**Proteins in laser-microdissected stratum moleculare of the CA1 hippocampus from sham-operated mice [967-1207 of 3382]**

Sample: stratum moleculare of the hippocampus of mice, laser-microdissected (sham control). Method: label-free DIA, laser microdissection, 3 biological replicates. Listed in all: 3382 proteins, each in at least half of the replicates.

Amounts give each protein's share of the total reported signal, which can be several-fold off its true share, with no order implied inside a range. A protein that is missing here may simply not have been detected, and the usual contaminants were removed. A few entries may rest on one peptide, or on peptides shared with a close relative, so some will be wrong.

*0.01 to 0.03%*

| symbol | protein id | description |
| --- | --- | --- |
| Acadl | P51174 | Long-chain specific acyl-CoA dehydrogenase, mitochondrial |
| Acadsb | Q9DBL1 | Short/branched chain specific acyl-CoA dehydrogenase, mitochondrial |
| Acat2 | Q8CAY6 | Acetyl-CoA acetyltransferase, cytosolic |
| Acly | Q91V92 | ATP-citrate synthase |
| Acsbg1 | Q99PU5 | Long-chain-fatty-acid--CoA ligase ACSBG1 |
| Acsl6 | Q91WC3 | Long-chain-fatty-acid--CoA ligase 6 |
| Adgrb3 | Q80ZF8 | Adhesion G protein-coupled receptor B3 |
| Aifm1 | Q9Z0X1 | Apoptosis-inducing factor 1, mitochondrial |
| Ajm1 | A2AJA9 | Apical junction component 1 homolog |
| Ak2 | Q9WTP6 | Adenylate kinase 2, mitochondrial |
| Akr7a2 | Q8CG76 | Aflatoxin B1 aldehyde reductase member 2 |
| Alcam | Q61490 | CD166 antigen |
| Anxa11 | P97384 | Annexin A11 |
| Ap1g1 | P22892 | AP-1 complex subunit gamma-1 |
| Ap1m1 | P35585 | AP-1 complex subunit mu-1 |
| Arf6 | P62331 | ADP-ribosylation factor 6 |
| Arfip2 | Q8K221 | Arfaptin-2 |
| Arhgap1 | Q5FWK3 | Rho GTPase-activating protein 1 |
| Arhgap44 | Q5SSM3 | Rho GTPase-activating protein 44 |
| Arsb | P50429 | Arylsulfatase B |
| Astn1 | Q61137 | Astrotactin-1 |
| Atl3 | Q91YH5 | Atlastin-3 |
| Atp1b3 | P97370 | Sodium/potassium-transporting ATPase subunit beta-3 |
| Atp6v1g1 | Q9CR51 | V-type proton ATPase subunit G 1 |
| Bag6 | Q9Z1R2 | Large proline-rich protein BAG6 |
| Bola2 | Q8BGS2 | BolA-like protein 2 |
| Bphl | Q8R164 | Serine hydrolase BPHL |
| Braf | P28028 | Serine/threonine-protein kinase B-raf |
| Brsk1 | Q5RJI5 | Serine/threonine-protein kinase BRSK1 |
| Cacna2d3 | Q9Z1L5 | Voltage-dependent calcium channel subunit alpha-2/delta-3 |
| Cacnb4 | Q8R0S4 | Voltage-dependent L-type calcium channel subunit beta-4 |
| Camk1d | Q8BW96 | Calcium/calmodulin-dependent protein kinase type 1D |
| Camk2g | Q923T9 | Calcium/calmodulin-dependent protein kinase type II subunit gamma |
| Capns1 | O88456 | Calpain small subunit 1 |
| Cask | O70589 | Peripheral plasma membrane protein CASK |
| Cbr3 | Q8K354 | Carbonyl reductase [NADPH] 3 |
| Cct2 | P80314 | T-complex protein 1 subunit beta |
| Cct6a | P80317 | T-complex protein 1 subunit zeta |
| Cct7 | P80313 | T-complex protein 1 subunit eta |
| Cd81 | P35762 | CD81 antigen |
| Cdc42 | P60766 | Cell division control protein 42 homolog |
| Cdc42bpg | Q80UW5 | Serine/threonine-protein kinase MRCK gamma |
| Chmp4b | Q9D8B3 | Charged multivesicular body protein 4b |
| Chn1 | Q91V57 | N-chimaerin |
| Clpp | O88696 | ATP-dependent Clp protease proteolytic subunit, mitochondrial |
| Clybl | Q8R4N0 | Citramalyl-CoA lyase, mitochondrial |
| Cmpk2 | Q3U5Q7 | UMP-CMP kinase 2, mitochondrial |
| Cntnap2 | Q9CPW0 | Contactin-associated protein-like 2 |
| Col4a2 | P08122 | Collagen alpha-2(IV) chain |
| Cops8 | Q8VBV7 | COP9 signalosome complex subunit 8 |
| Cox5a | P12787 | Cytochrome c oxidase subunit 5A, mitochondrial |
| Cplx1 | P63040 | Complexin-1 |
| Crk | Q64010 | Adapter molecule crk |
| Cse1l | Q9ERK4 | Exportin-2 |
| Csrp1 | P97315 | Cysteine and glycine-rich protein 1 |
| Ctnnb1 | Q02248 | Catenin beta-1 |
| Cul5 | Q9D5V5 | Cullin-5 |
| Cyrib | Q921M7 | CYFIP-related Rac1 interactor B |
| Cyth1 | Q9QX11 | Cytohesin-1 |
| Dagla | Q6WQJ1 | Diacylglycerol lipase-alpha |
| Dbi | P31786 | Acyl-CoA-binding protein |
| Dctn1 | O08788 | Dynactin subunit 1 |
| Ddb1 | Q3U1J4 | DNA damage-binding protein 1 |
| Ddn | Q80TS7 | Dendrin |
| Dlgap3 | Q6PFD5 | Disks large-associated protein 3 |
| Dync1i2 | O88487 | Cytoplasmic dynein 1 intermediate chain 2 |
| Eef1b | O70251 | Elongation factor 1-beta |
| Eef1g | Q9D8N0 | Elongation factor 1-gamma |
| Ehd3 | Q9QXY6 | EH domain-containing protein 3 |
| Eif3g | Q9Z1D1 | Eukaryotic translation initiation factor 3 subunit G |
| Eif4a2 | P10630 | Eukaryotic initiation factor 4A-II |
| Eif4g1 | Q6NZJ6 | Eukaryotic translation initiation factor 4 gamma 1 |
| Ephx1 | Q9D379 | Epoxide hydrolase 1 |
| Epn1 | Q80VP1 | Epsin-1 |
| Exoc2 | Q9D4H1 | Exocyst complex component 2 |
| Farp1 | F8VPU2 | FERM, ARHGEF and pleckstrin domain-containing protein 1 |
| Fkbp8 | O35465 | Peptidyl-prolyl cis-trans isomerase FKBP8 |
| Fus | P56959 | RNA-binding protein FUS |
| Gabbr2 | Q80T41 | Gamma-aminobutyric acid type B receptor subunit 2 |
| Gad1 | P48318 | Glutamate decarboxylase 1 |
| Gatd1 | Q8BFQ8 | Glutamine amidotransferase-like class 1 domain-containing protein 1 |
| Gk | Q64516 | Glycerol kinase |
| Glrx3 | Q9CQM9 | Glutaredoxin-3 |
| Gmppb | Q8BTZ7 | Mannose-1-phosphate guanylyltransferase catalytic subunit beta |
| Gnai2 | P08752 | Guanine nucleotide-binding protein G(i) subunit alpha-2 |
| Gpx1 | P11352 | Glutathione peroxidase 1 |
| Grm1 | P97772 | Metabotropic glutamate receptor 1 |
| Grm2 | Q14BI2 | Metabotropic glutamate receptor 2 |
| Gsk3a | Q2NL51 | Glycogen synthase kinase-3 alpha |
| Gss | P51855 | Glutathione synthetase |
| Hadh | Q61425 | Hydroxyacyl-coenzyme A dehydrogenase, mitochondrial |
| Hdhd2 | Q3UGR5 | Haloacid dehalogenase-like hydrolase domain-containing protein 2 |
| Hebp1 | Q9R257 | Heme-binding protein 1 |
| Hnrnpu | Q8VEK3 | Heterogeneous nuclear ribonucleoprotein U |
| Homer3 | Q99JP6 | Homer protein homolog 3 |
| Isyna1 | Q9JHU9 | Inositol-3-phosphate synthase 1 |
| Itsn2 | Q9Z0R6 | Intersectin-2 |
| Ivd | Q9JHI5 | Isovaleryl-CoA dehydrogenase, mitochondrial |
| Jam3 | Q9D8B7 | Junctional adhesion molecule C |
| Kcna1 | P16388 | Potassium voltage-gated channel subfamily A member 1 |
| Kif1a | P33173 | Kinesin-like protein KIF1A |
| Kif21a | Q9QXL2 | Kinesin-like protein KIF21A |
| Kpna4 | O35343 | Importin subunit alpha-3 |
| Lamb2 | Q61292 | Laminin subunit beta-2 |
| Lasp1 | Q61792 | LIM and SH3 domain protein 1 |
| Lnpk | Q7TQ95 | Endoplasmic reticulum junction formation protein lunapark |
| Lrrtm1 | Q8K377 | Leucine-rich repeat transmembrane neuronal protein 1 |
| Lxn | P70202 | Latexin |
| Macf1 | Q9QXZ0 | Microtubule-actin cross-linking factor 1, isoforms 1/2/3/4 |
| Magi2 | Q9WVQ1 | Membrane-associated guanylate kinase, WW and PDZ domain-containing protein 2 |
| Map1s | Q8C052 | Microtubule-associated protein 1S |
| Map2k6 | P70236 | Dual specificity mitogen-activated protein kinase kinase 6 |
| Mcts1 | Q9DB27 | Malignant T-cell-amplified sequence 1 |
| Mecr | Q9DCS3 | Enoyl-[acyl-carrier-protein] reductase, mitochondrial |
| Mgst3 | Q9CPU4 | Glutathione S-transferase 3, mitochondrial |
| Micu3 | Q9CTY5 | Calcium uptake protein 3, mitochondrial |
| Mpp2 | Q9WV34 | MAGUK p55 subfamily member 2 |
| Mtcl3 | Q6NZL0 | Microtubule cross-linking factor 3 |
| Mtfp1 | Q9CRB8 | Mitochondrial fission process protein 1 |
| Mtnd4 | P03911 | NADH-ubiquinone oxidoreductase chain 4 |
| Mtx1 | P47802 | Metaxin-1 |
| Myadm | O35682 | Myeloid-associated differentiation marker |
| Nars1 | Q8BP47 | Asparagine--tRNA ligase, cytoplasmic |
| Nck2 | O55033 | Cytoplasmic protein NCK2 |
| Ndufa1 | O35683 | NADH dehydrogenase [ubiquinone] 1 alpha subcomplex subunit 1 |
| Ndufb4 | Q9CQC7 | NADH dehydrogenase [ubiquinone] 1 beta subcomplex subunit 4 |
| Ndufs6 | P52503 | NADH dehydrogenase [ubiquinone] iron-sulfur protein 6, mitochondrial |
| Ndufs7 | Q9DC70 | NADH dehydrogenase [ubiquinone] iron-sulfur protein 7, mitochondrial |
| Nefh | P19246 | Neurofilament heavy polypeptide |
| Nif3l1 | Q9EQ80 | NIF3-like protein 1 |
| Nisch | Q80TM9 | Nischarin |
| Nlgn2 | Q69ZK9 | Neuroligin-2 |
| Nmt1 | O70310 | Glycylpeptide N-tetradecanoyltransferase 1 |
| Nrxn1 | Q9CS84 | Neurexin-1 |
| Nsmf | Q99NF2 | NMDA receptor synaptonuclear signaling and neuronal migration factor |
| Nt5c | Q9JM14 | 5'(3')-deoxyribonucleotidase, cytosolic type |
| Ntrk3 | Q6VNS1 | NT-3 growth factor receptor |
| Oat | P29758 | Ornithine aminotransferase, mitochondrial |
| Oga | Q9EQQ9 | Protein O-GlcNAcase |
| Pacs1 | Q8K212 | Phosphofurin acidic cluster sorting protein 1 |
| Pak2 | Q8CIN4 | Serine/threonine-protein kinase PAK 2 |
| Pde1b | Q01065 | Dual specificity calcium/calmodulin-dependent 3',5'-cyclic nucleotide phosphodiesterase 1B |
| Pef1 | Q8BFY6 | Peflin |
| Pgam2 | O70250 | Phosphoglycerate mutase 2 |
| Pgbd5 | D3YZI9 | PiggyBac transposable element-derived protein 5 |
| Plxna1 | P70206 | Plexin-A1 |
| Ppm1h | Q3UYC0 | Protein phosphatase 1H |
| Ppp1r12a | Q9DBR7 | Protein phosphatase 1 regulatory subunit 12A |
| Ppp2r2b | Q6ZWR4 | Serine/threonine-protein phosphatase 2A 55 kDa regulatory subunit B beta isoform |
| Ppp6c | Q9CQR6 | Serine/threonine-protein phosphatase 6 catalytic subunit |
| Prmt5 | Q8CIG8 | Protein arginine N-methyltransferase 5 |
| Psd | Q5DTT2 | PH and SEC7 domain-containing protein 1 |
| Psd3 | Q2PFD7 | PH and SEC7 domain-containing protein 3 |
| Psma2 | P49722 | Proteasome subunit alpha type-2 |
| Psmb4 | P99026 | Proteasome subunit beta type-4 |
| Psmc2 | P46471 | 26S proteasome regulatory subunit 7 |
| Psmc3 | O88685 | 26S proteasome regulatory subunit 6A |
| Psmd13 | Q9WVJ2 | 26S proteasome non-ATPase regulatory subunit 13 |
| Psmd3 | P14685 | 26S proteasome non-ATPase regulatory subunit 3 |
| Psmd5 | Q8BJY1 | 26S proteasome non-ATPase regulatory subunit 5 |
| Psmd8 | Q9CX56 | 26S proteasome non-ATPase regulatory subunit 8 |
| Psmd9 | Q9CR00 | 26S proteasome non-ATPase regulatory subunit 9 |
| Psme1 | P97371 | Proteasome activator complex subunit 1 |
| Psph | Q99LS3 | Phosphoserine phosphatase |
| Pura | P42669 | Transcriptional activator protein Pur-alpha |
| Rab5b | P61021 | Ras-related protein Rab-5B |
| Rabggta | Q9JHK4 | Geranylgeranyl transferase type-2 subunit alpha |
| Rabggtb | P53612 | Geranylgeranyl transferase type-2 subunit beta |
| Rabif | Q91X96 | Guanine nucleotide exchange factor MSS4 |
| Rabl6 | Q5U3K5 | Rab-like protein 6 |
| Rcan1 | Q9JHG6 | Calcipressin-1 |
| Rlbp1 | Q9Z275 | Retinaldehyde-binding protein 1 |
| Rnh1 | Q91VI7 | Ribonuclease inhibitor |
| Rpl10a | P53026 | Large ribosomal subunit protein uL1 |
| Rpl34 | Q9D1R9 | Large ribosomal subunit protein eL34 |
| Rpl7a | P12970 | Large ribosomal subunit protein eL8 |
| Rplp2 | P99027 | Large ribosomal subunit protein P2 |
| Rps16 | P14131 | Small ribosomal subunit protein uS9 |
| Rps17 | P63276 | Small ribosomal subunit protein eS17 |
| Rps21 | Q9CQR2 | Small ribosomal subunit protein eS21 |
| Rps28 | P62858 | Small ribosomal subunit protein eS28 |
| Rps6 | P62754 | Small ribosomal subunit protein eS6 |
| Rras | P10833 | Ras-related protein R-Ras |
| Ryr2 | E9Q401 | Ryanodine receptor 2 |
| Sar1a/Sar1b | P36536 | Small COPII coat GTPase SAR1A |
| Scn2a | B1AWN6 | Sodium channel protein type 2 subunit alpha |
| Serpina1a/Serpina1c | P07758 | Alpha-1-antitrypsin 1-1 |
| Sez6l2 | Q4V9Z5 | Seizure 6-like protein 2 |
| Sh3glb1 | Q9JK48 | Endophilin-B1 |
| Shank2 | Q80Z38 | SH3 and multiple ankyrin repeat domains protein 2 |
| Shank3 | Q4ACU6 | SH3 and multiple ankyrin repeat domains protein 3 |
| Slc12a6 | Q924N4 | Solute carrier family 12 member 6 |
| Slc25a11 | Q9CR62 | Mitochondrial 2-oxoglutarate/malate carrier protein |
| Slc25a18 | Q9DB41 | Mitochondrial glutamate carrier 2 |
| Slc32a1 | O35633 | Vesicular inhibitory amino acid transporter |
| Slc38a3 | Q9DCP2 | Sodium-coupled neutral amino acid transporter 3 |
| Slc4a10 | Q5DTL9 | Sodium-driven chloride bicarbonate exchanger |
| Slc6a11 | P31650 | Sodium- and chloride-dependent GABA transporter 3 |
| Slc7a5 | Q9Z127 | Large neutral amino acids transporter small subunit 1 |
| Slk | O54988 | STE20-like serine/threonine-protein kinase |
| Spr | Q64105 | Sepiapterin reductase |
| Srgap2 | Q91Z67 | SLIT-ROBO Rho GTPase-activating protein 2 |
| Stoml2 | Q99JB2 | Stomatin-like protein 2, mitochondrial |
| Strn4 | P58404 | Striatin-4 |
| Stx12 | Q9ER00 | Syntaxin-12 |
| Stxbp5l | Q5DQR4 | Syntaxin-binding protein 5-like |
| Syncrip | Q7TMK9 | Heterogeneous nuclear ribonucleoprotein Q |
| Synpr | Q8BGN8 | Synaptoporin |
| Syt3 | O35681 | Synaptotagmin-3 |
| Tars1 | Q9D0R2 | Threonine--tRNA ligase 1, cytoplasmic |
| Tbcc | Q8VCN9 | Tubulin-specific chaperone C |
| Tecpr1 | Q80VP0 | Tectonin beta-propeller repeat-containing protein 1 |
| Tln2 | Q71LX4 | Talin-2 |
| Tnc | Q80YX1 | Tenascin |
| Tollip | Q9QZ06 | Toll-interacting protein |
| Tom1l2 | Q5SRX1 | TOM1-like protein 2 |
| Tpp2 | Q64514 | Tripeptidyl-peptidase 2 |
| Tpt1 | P63028 | Translationally-controlled tumor protein |
| Trappc1 | Q5NCF2 | Trafficking protein particle complex subunit 1 |
| Trim9 | Q8C7M3 | E3 ubiquitin-protein ligase TRIM9 |
| Tsfm | Q9CZR8 | Elongation factor Ts, mitochondrial |
| Ttr | P07309 | Transthyretin |
| Txnl1 | Q8CDN6 | Thioredoxin-like protein 1 |
| Ube2d1 | P61080 | Ubiquitin-conjugating enzyme E2 D1 |
| Ubl4a | P21126 | Ubiquitin-like protein 4A |
| Ubqln2 | Q9QZM0 | Ubiquilin-2 |
| Ugp2 | Q91ZJ5 | UTP--glucose-1-phosphate uridylyltransferase |
| Uimc1 | Q5U5Q9 | BRCA1-A complex subunit RAP80 |
| Unc13a | Q4KUS2 | Protein unc-13 homolog A |
| Usp46 | P62069 | Ubiquitin carboxyl-terminal hydrolase 46 |
| Vat1 | Q62465 | Synaptic vesicle membrane protein VAT-1 homolog |
| Vps26b | Q8C0E2 | Vacuolar protein sorting-associated protein 26B |
| Vps29 | Q9QZ88 | Vacuolar protein sorting-associated protein 29 |
| Vps52 | Q8C754 | Vacuolar protein sorting-associated protein 52 homolog |
| Wasf3 | Q8VHI6 | Actin-binding protein WASF3 |
| Wdr37 | Q8CBE3 | WD repeat-containing protein 37 |
| Yars1 | Q91WQ3 | Tyrosine--tRNA ligase, cytoplasmic |
| Ykt6 | Q9CQW1 | Synaptobrevin homolog YKT6 |

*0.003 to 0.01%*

| gene | accession | protein name |
| --- | --- | --- |
| Adh5 | P28474 | Alcohol dehydrogenase class-3 |
| Enah | Q03173 | Protein enabled homolog |
| Pdap1 | Q3UHX2 | 28 kDa heat- and acid-stable phosphoprotein |